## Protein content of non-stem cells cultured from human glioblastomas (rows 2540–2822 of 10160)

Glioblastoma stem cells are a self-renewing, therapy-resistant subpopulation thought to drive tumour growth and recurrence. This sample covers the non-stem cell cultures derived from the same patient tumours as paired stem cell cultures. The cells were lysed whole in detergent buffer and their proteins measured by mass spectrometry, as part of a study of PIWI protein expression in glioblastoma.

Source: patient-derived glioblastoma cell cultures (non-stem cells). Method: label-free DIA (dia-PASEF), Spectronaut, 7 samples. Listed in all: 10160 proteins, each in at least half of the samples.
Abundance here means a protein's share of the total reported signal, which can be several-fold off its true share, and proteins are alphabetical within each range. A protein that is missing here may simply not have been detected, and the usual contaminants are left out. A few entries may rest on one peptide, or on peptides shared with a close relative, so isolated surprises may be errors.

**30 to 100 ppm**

| gene name | protein id | name |
| --- | --- | --- |
| ABHD10 | Q9NUJ1 | Palmitoyl-protein thioesterase ABHD10, mitochondrial |
| ABLIM3 | O94929 | Actin-binding LIM protein 3 |
| ABRAXAS2 | Q15018 | BRISC complex subunit Abraxas 2 |
| ACOT1 | Q86TX2 | Acyl-coenzyme A thioesterase 1 |
| ACOT8 | O14734 | Acyl-coenzyme A thioesterase 8 |
| ADGRE5 | P48960 | Adhesion G protein-coupled receptor E5 |
| ADO | Q96SZ5 | 2-aminoethanethiol dioxygenase |
| AFG2A | Q8NB90 | ATPase family gene 2 protein homolog A |
| AGL | P35573 | Glycogen debranching enzyme |
| AGO2 | Q9UKV8 | Protein argonaute-2 |
| AGPAT1 | Q99943 | 1-acyl-sn-glycerol-3-phosphate acyltransferase alpha |
| AHR | P35869 | Aryl hydrocarbon receptor |
| AKR1C2 | P52895 | Aldo-keto reductase family 1 member C2 |
| AMPH | P49418 | Amphiphysin |
| ANP32B | Q92688 | Acidic leucine-rich nuclear phosphoprotein 32 family member B |
| AP1S1 | P61966 | AP-1 complex subunit sigma-1A |
| APBB2 | Q92870 | Amyloid beta precursor protein binding family B member 2 |
| APPL2 | Q8NEU8 | DCC-interacting protein 13-beta |
| ARFGAP2 | Q8N6H7 | ADP-ribosylation factor GTPase-activating protein 2 |
| ARFGAP3 | Q9NP61 | ADP-ribosylation factor GTPase-activating protein 3 |
| ARHGAP35 | Q9NRY4 | Rho GTPase-activating protein 35 |
| ARMCX1 | Q9P291 | Armadillo repeat-containing X-linked protein 1 |
| ARRDC1 | Q8N5I2 | Arrestin domain-containing protein 1 |
| ASMTL | O95671 | Probable bifunctional dTTP/UTP pyrophosphatase/methyltransferase protein |
| ASPSCR1 | Q9BZE9 | Tether containing UBX domain for GLUT4 |
| ATL1 | Q8WXF7 | Atlastin-1 |
| ATP7B | P35670 | Copper-transporting ATPase 2 |
| BCAP29 | Q9UHQ4 | B-cell receptor-associated protein 29 |
| BCAR1 | P56945 | Breast cancer anti-estrogen resistance protein 1 |
| BCAS2 | O75934 | Pre-mRNA-splicing factor SPF27 |
| BCCIP | Q9P287 | BRCA2 and CDKN1A-interacting protein |
| BOP1 | Q14137 | Ribosome biogenesis protein BOP1 |
| BRF2 | Q9HAW0 | Transcription factor IIIB 50 kDa subunit |
| BST1 | Q10588 | ADP-ribosyl cyclase/cyclic ADP-ribose hydrolase 2 |
| C2CD5 | Q86YS7 | C2 domain-containing protein 5 |
| CADM1 | Q9BY67 | Cell adhesion molecule 1 |
| CBX1 | P83916 | Chromobox protein homolog 1 |
| CCDC50 | Q8IVM0 | Coiled-coil domain-containing protein 50 |
| CDC16 | Q13042 | Cell division cycle protein 16 homolog |
| CEP170 | Q5SW79 | Centrosomal protein of 170 kDa |
| CHCHD2 | Q9Y6H1 | Coiled-coil-helix-coiled-coil-helix domain-containing protein 2 |
| CHLSN | Q9BRJ6 | Protein cholesin |
| CHMP1A | Q9HD42 | Charged multivesicular body protein 1a |
| CHMP1B | Q7LBR1 | Charged multivesicular body protein 1b |
| CHMP6 | Q96FZ7 | Charged multivesicular body protein 6 |
| CLASP2 | O75122 | CLIP-associating protein 2 |
| CLIP2 | Q9UDT6 | CAP-Gly domain-containing linker protein 2 |
| CLPTM1L | Q96KA5 | Lipid scramblase CLPTM1L |
| CLU | P10909 | Clusterin |
| CLUH | O75153 | Clustered mitochondria protein homolog |
| CMTM6 | Q9NX76 | CKLF-like MARVEL transmembrane domain-containing protein 6 |
| CNGA3 | Q16281 | Cyclic nucleotide-gated channel alpha-3 |
| COMMD4 | Q9H0A8 | COMM domain-containing protein 4 |
| COPS7A | Q9UBW8 | COP9 signalosome complex subunit 7a |
| CORO1A | P31146 | Coronin-1A |
| CORO7 | P57737 | Coronin-7 |
| COX20 | Q5RI15 | Cytochrome c oxidase assembly protein COX20, mitochondrial |
| CREG1 | O75629 | Protein CREG1 |
| CRYBG3 | Q68DQ2 | Very large A-kinase anchor protein |
| CSTF3 | Q12996 | Cleavage stimulation factor subunit 3 |
| CUL5 | Q93034 | Cullin-5 |
| CYB5R2 | Q6BCY4 | NADH-cytochrome b5 reductase 2 |
| DCN | P07585 | Decorin |
| DCXR | Q7Z4W1 | L-xylulose reductase |
| DENND10 | Q8TCE6 | DENN domain-containing protein 10 |
| DIDO1 | Q9BTC0 | Death-inducer obliterator 1 |
| DIP2B | Q9P265 | Disco-interacting protein 2 homolog B |
| DKC1 | O60832 | H/ACA ribonucleoprotein complex subunit DKC1 |
| DNAJC3 | Q13217 | DnaJ homolog subfamily C member 3 |
| DOCK1 | Q14185 | Dedicator of cytokinesis protein 1 |
| DYNLT1 | P63172 | Dynein light chain Tctex-type 1 |
| EBP | Q15125 | 3-beta-hydroxysteroid-Delta(8),Delta(7)-isomerase |
| EGFR | P00533 | Epidermal growth factor receptor |
| EIF2B3 | Q9NR50 | Translation initiation factor eIF2B subunit gamma |
| ELOVL5 | Q9NYP7 | Very long chain fatty acid elongase 5 |
| EMC3 | Q9P0I2 | ER membrane protein complex subunit 3 |
| ENY2 | Q9NPA8 | Transcription and mRNA export factor ENY2 |
| ERAP2 | Q6P179 | Endoplasmic reticulum aminopeptidase 2 |
| EVA1B | Q9NVM1 | Protein eva-1 homolog B |
| EXOC8 | Q8IYI6 | Exocyst complex component 8 |
| FCGRT | P55899 | IgG receptor FcRn large subunit p51 |
| FHIP2A | Q5W0V3 | FHF complex subunit HOOK interacting protein 2A |
| FNDC3A | Q9Y2H6 | Fibronectin type-III domain-containing protein 3A |
| FNTA | P49354 | Protein farnesyltransferase/geranylgeranyltransferase type-1 subunit alpha |
| FRYL | O94915 | Protein furry homolog-like |
| GABARAPL2 | P60520 | Gamma-aminobutyric acid receptor-associated protein-like 2 |
| GALM | Q96C23 | Galactose mutarotase |
| GAP43 | P17677 | Neuromodulin |
| GATM | P50440 | Glycine amidinotransferase, mitochondrial |
| GIPC1 | O14908 | PDZ domain-containing protein GIPC1 |
| GIT2 | Q14161 | ARF GTPase-activating protein GIT2 |
| GLT8D1 | Q68CQ7 | Glycosyltransferase 8 domain-containing protein 1 |
| GNG10 | P50151 | Guanine nucleotide-binding protein G(I)/G(S)/G(O) subunit gamma-10 |
| GNG2 | P59768 | Guanine nucleotide-binding protein G(I)/G(S)/G(O) subunit gamma-2 |
| GOLM2 | Q6P4E1 | Protein GOLM2 |
| GOLPH3 | Q9H4A6 | Golgi phosphoprotein 3 |
| GPM6A | P51674 | Neuronal membrane glycoprotein M6-a |
| GREM1 | O60565 | Gremlin-1 |
| GRIPAP1 | Q4V328 | GRIP1-associated protein 1 |
| GSDMD | P57764 | Gasdermin-D |
| H1-10 | Q92522 | Histone H1.10 |
| H1-2 | P16403 | Histone H1.2 |
| HDDC2 | Q7Z4H3 | 5'-deoxynucleotidase HDDC2 |
| IKBKB | O14920 | Inhibitor of nuclear factor kappa-B kinase subunit beta |
| IRAG1 | Q9Y6F6 | Inositol 1,4,5-triphosphate receptor associated 1 |
| IST1 | P53990 | IST1 homolog |
| ITCH | Q96J02 | E3 ubiquitin-protein ligase Itchy homolog |
| ITSN1 | Q15811 | Intersectin-1 |
| IWS1 | Q96ST2 | Protein IWS1 homolog |
| KCT2 | Q8NC54 | Keratinocyte-associated transmembrane protein 2 |
| KRAS | P01116 | GTPase KRas |
| KYAT3 | Q6YP21 | Kynurenine--oxoglutarate transaminase 3 |
| LIPA | P38571 | Lysosomal acid lipase/cholesteryl ester hydrolase |
| LMF2 | Q9BU23 | Lipase maturation factor 2 |
| LRRFIP2 | Q9Y608 | Leucine-rich repeat flightless-interacting protein 2 |
| LSM6 | P62312 | U6 snRNA-associated Sm-like protein LSm6 |
| LSM7 | Q9UK45 | U6 snRNA-associated Sm-like protein LSm7 |
| LTN1 | O94822 | E3 ubiquitin-protein ligase listerin |
| LUZP1 | Q86V48 | Leucine zipper protein 1 |
| MAP7 | Q14244 | Ensconsin |
| MCM3 | P25205 | DNA replication licensing factor MCM3 |
| MDP1 | Q86V88 | Magnesium-dependent phosphatase 1 |
| MEAK7 | Q6P9B6 | MTOR-associated protein MEAK7 |
| METAP1 | P53582 | Methionine aminopeptidase 1 |
| METTL26 | Q96S19 | Methyltransferase-like 26 |
| MFSD1 | Q9H3U5 | Lysosomal dipeptide transporter MFSD1 |
| MKKS | Q9HB66 | Alternative protein MKKS |
| MOSPD2 | Q8NHP6 | Motile sperm domain-containing protein 2 |
| MPC2 | O95563 | Mitochondrial pyruvate carrier 2 |
| MSTO1 | Q9BUK6 | Protein misato homolog 1 |
| MTMR6 | Q9Y217 | Phosphatidylinositol-3,5-bisphosphate 3-phosphatase MTMR6 |
| MTOR | P42345 | Serine/threonine-protein kinase mTOR |
| MYCBP | Q99417 | c-Myc-binding protein |
| MYEF2 | Q9P2K5 | Myelin expression factor 2 |
| MYO18A | Q92614 | Unconventional myosin-XVIIIa |
| NAA15 | Q9BXJ9 | N-alpha-acetyltransferase 15, NatA auxiliary subunit |
| NAA25 | Q14CX7 | N-alpha-acetyltransferase 25, NatB auxiliary subunit |
| NBAS | A2RRP1 | NBAS subunit of NRZ tethering complex |
| NCKAP1L | P55160 | Nck-associated protein 1-like |
| NDUFS7 | O75251 | NADH dehydrogenase [ubiquinone] iron-sulfur protein 7, mitochondrial |
| NEDD4 | P46934 | E3 ubiquitin-protein ligase NEDD4 |
| NELFB | Q8WX92 | Negative elongation factor B |
| NIF3L1 | Q9GZT8 | NIF3-like protein 1 |
| NIPSNAP1 | Q9BPW8 | Protein NipSnap homolog 1 |
| NOP2 | P46087 | 28S rRNA (cytosine(4447)-C(5))-methyltransferase |
| NOTCH3 | Q9UM47 | Neurogenic locus notch homolog protein 3 |
| NTN4 | Q9HB63 | Netrin-4 |
| NUDT16 | Q96DE0 | U8 snoRNA-decapping enzyme |
| NUDT3 | O95989 | Diphosphoinositol polyphosphate phosphohydrolase 1 |
| NUP133 | Q8WUM0 | Nuclear pore complex protein Nup133 |
| OTUD4 | Q01804 | OTU domain-containing protein 4 |
| OXTR | P30559 | Oxytocin receptor |
| PAAF1 | Q9BRP4 | Proteasomal ATPase-associated factor 1 |
| PARVB | Q9HBI1 | Beta-parvin |
| PAXX | Q9BUH6 | Protein PAXX |
| PCDH1 | Q08174 | Protocadherin-1 |
| PCLO | Q9Y6V0 | Protein piccolo |
| PDE1C | Q14123 | Dual specificity calcium/calmodulin-dependent 3',5'-cyclic nucleotide phosphodiesterase 1C |
| PDPR | Q8NCN5 | Pyruvate dehydrogenase phosphatase regulatory subunit, mitochondrial |
| PEDS1 | A5PLL7 | Plasmanylethanolamine desaturase 1 |
| PFAS | O15067 | Phosphoribosylformylglycinamidine synthase |
| PGBD3 | Q8N328 | PiggyBac transposable element-derived protein 3 |
| PHLDB1 | Q86UU1 | Pleckstrin homology-like domain family B member 1 |
| PIK3C3 | Q8NEB9 | Phosphatidylinositol 3-kinase catalytic subunit type 3 |
| PIP4K2C | Q8TBX8 | Phosphatidylinositol 5-phosphate 4-kinase type-2 gamma |
| PLA2G15 | Q8NCC3 | Lysosomal phospholipase A and acyltransferase |
| PLCB3 | Q01970 | 1-phosphatidylinositol 4,5-bisphosphate phosphodiesterase beta-3 |
| POLR2B | P30876 | DNA-directed RNA polymerase II subunit RPB2 |
| PPIP5K2 | O43314 | Inositol hexakisphosphate and diphosphoinositol-pentakisphosphate kinase 2 |
| PPP1R12C | Q9BZL4 | Protein phosphatase 1 regulatory subunit 12C |
| PPP1R37 | O75864 | Protein phosphatase 1 regulatory subunit 37 |
| PPP1R9A | Q9ULJ8 | Neurabin-1 |
| PPP2R5C | Q13362 | Serine/threonine-protein phosphatase 2A 56 kDa regulatory subunit gamma isoform |
| PRKAB2 | O43741 | 5'-AMP-activated protein kinase subunit beta-2 |
| PRPF31 | Q8WWY3 | U4/U6 small nuclear ribonucleoprotein Prp31 |
| PRPSAP2 | O60256 | Phosphoribosyl pyrophosphate synthase-associated protein 2 |
| PSMD10 | O75832 | 26S proteasome non-ATPase regulatory subunit 10 |
| PTGDS | P41222 | Prostaglandin-H2 D-isomerase |
| PTGES2 | Q9H7Z7 | Prostaglandin E synthase 2 |
| PTPN11 | Q06124 | Tyrosine-protein phosphatase non-receptor type 11 |
| PTPN9 | P43378 | Tyrosine-protein phosphatase non-receptor type 9 |
| PTPRK | Q15262 | Receptor-type tyrosine-protein phosphatase kappa |
| PTRH2 | Q9Y3E5 | Peptidyl-tRNA hydrolase 2, mitochondrial |
| PYCR1 | P32322 | Pyrroline-5-carboxylate reductase 1, mitochondrial |
| PYCR2 | Q96C36 | Pyrroline-5-carboxylate reductase 2 |
| QPRT | Q15274 | Nicotinate-nucleotide pyrophosphorylase [carboxylating] |
| RAB12 | Q6IQ22 | Ras-related protein Rab-12 |
| RAB27B | O00194 | Ras-related protein Rab-27B |
| RAB34 | Q9BZG1 | Ras-related protein Rab-34 |
| RAB3D | O95716 | Ras-related protein Rab-3D |
| RAB4B | P61018 | Ras-related protein Rab-4B |
| RAB9A | P51151 | Ras-related protein Rab-9A |
| RABGGTA | Q92696 | Geranylgeranyl transferase type-2 subunit alpha |
| RANBP2 | P49792 | E3 SUMO-protein ligase RanBP2 |
| RBM17 | Q96I25 | Splicing factor 45 |
| RDH13 | Q8NBN7 | Retinol dehydrogenase 13 |
| RFTN1 | Q14699 | Raftlin |
| RIDA | P52758 | 2-iminobutanoate/2-iminopropanoate deaminase |
| RIN1 | Q13671 | Ras and Rab interactor 1 |
| RMC1 | Q96DM3 | Regulator of MON1-CCZ1 complex |
| RNPS1 | Q15287 | RNA-binding protein with serine-rich domain 1 |
| RRAGB | Q5VZM2 | Ras-related GTP-binding protein B |
| RRM1 | P23921 | Ribonucleoside-diphosphate reductase large subunit |
| RRS1 | Q15050 | Ribosome biogenesis regulatory protein homolog |
| SART3 | Q15020 | Spliceosome associated factor 3, U4/U6 recycling protein |
| SASS6 | Q6UVJ0 | Spindle assembly abnormal protein 6 homolog |
| SCAF11 | Q99590 | Protein SCAF11 |
| SCAMP4 | Q969E2 | Secretory carrier-associated membrane protein 4 |
| SCRIB | Q14160 | Protein scribble homolog |
| SDC1 | P18827 | Syndecan-1 |
| SDF4 | Q9BRK5 | 45 kDa calcium-binding protein |
| SEPTIN10 | Q9P0V9 | Septin-10 |
| SF3A2 | Q15428 | Splicing factor 3A subunit 2 |
| SH3GLB2 | Q9NR46 | Endophilin-B2 |
| SH3PXD2B | A1X283 | SH3 and PX domain-containing protein 2B |
| SLC12A9 | Q9BXP2 | Solute carrier family 12 member 9 |
| SLC1A4 | P43007 | Neutral amino acid transporter A |
| SLC2A3 | P11169 | Solute carrier family 2, facilitated glucose transporter member 3 |
| SLC30A7 | Q8NEW0 | Zinc transporter 7 |
| SLC41A3 | Q96GZ6 | Solute carrier family 41 member 3 |
| SMN1 | Q16637 | Survival motor neuron protein |
| SNF8 | Q96H20 | Vacuolar-sorting protein SNF8 |
| SNRPB2 | P08579 | U2 small nuclear ribonucleoprotein B'' |
| SNX18 | Q96RF0 | Sorting nexin-18 |
| SOAT1 | P35610 | Sterol O-acyltransferase 1 |
| SON | P18583 | Protein SON |
| SPART | Q8N0X7 | Spartin |
| SPECC1 | Q5M775 | Cytospin-B |
| SPG21 | Q9NZD8 | Maspardin |
| SPTLC2 | O15270 | Serine palmitoyltransferase 2 |
| SRPK1 | Q96SB4 | SRSF protein kinase 1 |
| SRSF10 | O75494 | Serine/arginine-rich splicing factor 10 |
| SRSF7 | Q16629 | Serine/arginine-rich splicing factor 7 |
| SSU72 | Q9NP77 | RNA polymerase II subunit A C-terminal domain phosphatase SSU72 |
| STK33 | Q9BYT3 | Serine/threonine-protein kinase 33 |
| STRN | O43815 | Striatin |
| STX12 | Q86Y82 | Syntaxin-12 |
| STX4 | Q12846 | Syntaxin-4 |
| STX8 | Q9UNK0 | Syntaxin-8 |
| TAOK1 | Q7L7X3 | Serine/threonine-protein kinase TAO1 |
| TBC1D9B | Q66K14 | TBC1 domain family member 9B |
| TBCC | Q15814 | Tubulin-specific chaperone C |
| TBCEL | Q5QJ74 | Tubulin-specific chaperone cofactor E-like protein |
| TBL1XR1 | Q9BZK7 | F-box-like/WD repeat-containing protein TBL1XR1 |
| TES | Q9UGI8 | Testin |
| THOC3 | Q96J01 | THO complex subunit 3 |
| THOP1 | P52888 | Thimet oligopeptidase |
| THUMPD1 | Q9NXG2 | THUMP domain-containing protein 1 |
| TIA1 | P31483 | Cytotoxic granule associated RNA binding protein TIA1 |
| TIMM23 | O14925 | Mitochondrial import inner membrane translocase subunit Tim23 |
| TJAP1 | Q5JTD0 | Tight junction-associated protein 1 |
| TLN2 | Q9Y4G6 | Talin-2 |
| TMCO1 | Q9UM00 | Calcium load-activated calcium channel |
| TMED4 | Q7Z7H5 | Transmembrane emp24 domain-containing protein 4 |
| TMEM126A | Q9H061 | Transmembrane protein 126A |
| TMEM192 | Q8IY95 | Transmembrane protein 192 |
| TONSL | Q96HA7 | Tonsoku-like protein |
| TRAF2 | Q12933 | TNF receptor-associated factor 2 |
| TSNAX | Q99598 | Translin-associated protein X |
| TSPAN11 | A1L157 | Tetraspanin-11 |
| TTF1 | Q15361 | Transcription termination factor 1 |
| TUFT1 | Q9NNX1 | Tuftelin |
| TXNDC9 | O14530 | Thioredoxin domain-containing protein 9 |
| TXNRD2 | Q9NNW7 | Thioredoxin reductase 2, mitochondrial |
| TYMP | P19971 | Thymidine phosphorylase |
| UBA5 | Q9GZZ9 | Ubiquitin-like modifier-activating enzyme 5 |
| UBAP1 | Q9NZ09 | Ubiquitin-associated protein 1 |
| UBE2R2 | Q712K3 | Ubiquitin-conjugating enzyme E2 R2 |
| UBE2Z | Q9H832 | Ubiquitin-conjugating enzyme E2 Z |
| USP11 | P51784 | Ubiquitin carboxyl-terminal hydrolase 11 |
| VPS16 | Q9H269 | Vacuolar protein sorting-associated protein 16 homolog |
| VPS39 | Q96JC1 | Vam6/Vps39-like protein |
| VPS51 | Q9UID3 | Vacuolar protein sorting-associated protein 51 homolog |
| VPS53 | Q5VIR6 | Vacuolar protein sorting-associated protein 53 homolog |
| VTA1 | Q9NP79 | Vacuolar protein sorting-associated protein VTA1 homolog |
| WASH3P/WASH2P | C4AMC7 | Putative WAS protein family homolog 3 |
| WASHC2A | Q641Q2 | WASH complex subunit 2A |
| WIPF1 | O43516 | WAS/WASL-interacting protein family member 1 |
| XPO5 | Q9HAV4 | Exportin-5 |
| YIPF4 | Q9BSR8 | Protein YIPF4 |
| YME1L1 | Q96TA2 | ATP-dependent zinc metalloprotease YME1L1 |
| ZDHHC4 | Q9NPG8 | Palmitoyltransferase ZDHHC4 |
| ZNRD2 | O60232 | Protein ZNRD2 |